palld (Palladin), Danio rerio

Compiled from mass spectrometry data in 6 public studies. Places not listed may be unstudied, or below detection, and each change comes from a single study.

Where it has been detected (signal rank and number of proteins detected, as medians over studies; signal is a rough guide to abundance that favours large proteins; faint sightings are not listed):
- ventricle [rank 430 of 5000 (1 study)]
- PAC2 cells [rank 630 of 6400 (1 study)]
- atrium [rank 590 of 5300 (1 study)]
- embryo [rank 1900 of 7700 (1 study)]
- heart [rank 760 of 1200 (1 study)]
- larval trunk [rank 2200 of 5700 (1 study)]
- larva [rank 3900 of 6000 (1 study)]

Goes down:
- day 14 (stationary phase) vs day 8 (exponential phase), in zebrafish PAC2 embryonic cell line cultured cells: 1.8-fold (n=4)
- day 28 (late stationary phase) vs day 4 (early exponential phase), in zebrafish PAC2 embryonic cell line cultured cells: 1.6-fold (n=3)